## VIT_17s0053g00620 – Nascent polypeptide-associated complex subunit beta, Vitis vinifera [D7TXR6]

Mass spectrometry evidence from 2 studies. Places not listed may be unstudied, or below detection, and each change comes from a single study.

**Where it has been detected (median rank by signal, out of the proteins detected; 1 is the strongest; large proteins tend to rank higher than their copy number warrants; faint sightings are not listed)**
leaf petiole: rank 71 of 3900 (1 study)
leaf petiole (Vitis vinifera with Grapevine red blotch virus): rank 86 of 4000 (1 study)
berry skin (Vitis vinifera with Vitis berlandieri with Vitis riparia): rank 210 of 1000 (1 study)
leaf: rank 750 of 2900 (1 study)
leaf (Vitis vinifera with Grapevine red blotch virus): rank 800 of 3000 (1 study)
young leaf: rank 720 of 2400 (1 study)
young leaf (Vitis vinifera with Grapevine red blotch virus): rank 770 of 2400 (1 study)
berry skin: rank 540 of 1000 (1 study)
berry skin (Vitis vinifera with Vitis labrusca): rank 560 of 820 (1 study)